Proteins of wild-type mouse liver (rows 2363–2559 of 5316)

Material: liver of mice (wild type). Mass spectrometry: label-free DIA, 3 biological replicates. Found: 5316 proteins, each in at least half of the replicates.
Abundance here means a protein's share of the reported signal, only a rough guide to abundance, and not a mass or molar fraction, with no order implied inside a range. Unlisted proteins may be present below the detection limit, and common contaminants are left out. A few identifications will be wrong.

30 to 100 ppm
- Acot8
- Acyp1
- Add3
- Adpgk
- Afm
- Agfg1
- Akap8
- Alg12
- Ankfy1
- Ap3m1
- Apod
- Aprt
- Asrgl1
- Atg5
- Atg9a
- Atp6v0a1
- Atp6v1g1
- Bag6
- Bles03
- Bnip1
- Brcc3
- C1rl
- Ca5b
- Ccar1
- Cd38
- Cd47
- Cdc123
- Cdc42bpb
- Cdipt
- Chmp3
- Cnp
- Col14a1
- Commd8
- Cops8
- Cpne1
- Cr1l
- Creld1
- Crip1
- Crp
- Ctbp1
- Ctps2
- Cul3
- Cul5
- Cyp2b9
- Dhrs7
- Dis3l2
- Dlg1
- Dnajb12
- Dnajc19
- Dpy19l1
- Eng
- Epb42
- Esyt1
- Etnk1
- F9
- Fads6
- Fam210a
- Fam83h
- Fam98a
- Fam98b
- Fcgrt
- Fcho2
- Fscn1
- Fuom
- Ganc
- Gjb2
- Golga2
- Golga3
- Golph3
- Gpat4
- Grsf1
- Gstm5
- Gtf2f1
- Hectd1
- Hectd3
- Hkdc1
- Hnmt
- Hnrnpll
- Igf2r
- Inhca
- Ipo7
- Isca2
- Isoc2b
- Jtb
- Kif5b
- Kpna6
- Ktn1
- Lamtor1
- Lamtor3
- Lgals3
- Lgals8
- Magix
- Map1lc3b
- Map7
- Metap2
- Mfn1
- Mindy1
- Mink1
- Mmaa
- Mocs3
- Mrpl11
- Mrpl19
- Mrps33
- Mtm1
- Mtr
- Mvd
- Naa50
- Nckap1
- Ncstn
- Nek7
- Nfib
- Nme3
- Nmt2
- Nolc1
- Nt5e
- Ntpcr
- Nup98
- Odr4
- Ogfr
- Ogt
- Otud4
- Parp14
- Pcf11
- Pdcd10
- Pds5b
- Pex3
- Pfdn2
- Pgpep1
- Phkg2
- Phyhd1
- Pid1
- Pik3ap1
- Pip5k1a
- Plcg1
- Plvap
- Poldip3
- Ppip5k2
- Ppm1k
- Ppp1r10
- Ppp2r5a
- Ppp4r3a
- Ppp5c
- Prkar1a
- Prpf40a
- Prpf6
- Prrc2c
- Ptgs1
- Q9CRC3, UPF0235 protein C15orf40 homolog
- Rab3gap2
- Raly
- Rarres2
- Relch
- Rex1bd
- Rragc
- Rras
- Scamp3
- Sec16a
- Septin2
- Serinc1
- Sigmar1
- Skic2
- Slc25a16
- Slc25a46
- Slco2b1
- Snrpa1
- Spg7
- Sptb
- Srsf4
- Stab2
- Strn3
- Supv3l1
- Tagln
- Tap2
- Tbc1d17
- Tbcb
- Tbcd
- Tgfbi
- Thumpd3
- Tln2
- Tmem41b
- Tmx3
- Tnpo3
- Trex1
- Trim25
- Tsg101
- Tubg1
- Tubgcp3
- U2af2
- Ube4b
- Ubl4a
- Usp4
- Vps26c
- Washc1
- Wdr11
- Wnk1
- Xpnpep3
- Zmpste24